# Bos taurus PLCG1, 1-phosphatidylinositol 4,5-bisphosphate phosphodiesterase gamma-1

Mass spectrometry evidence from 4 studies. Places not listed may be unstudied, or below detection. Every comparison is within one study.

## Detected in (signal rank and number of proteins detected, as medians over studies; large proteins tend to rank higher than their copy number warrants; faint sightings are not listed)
arcuate nucleus [no. 900 of 4300 (1 study)]
testis [no. 2600 of 4400 (1 study)]
granulosa cells [no. 2500 of 4100 (1 study)]
kidney [no. 3200 of 5200 (1 study)]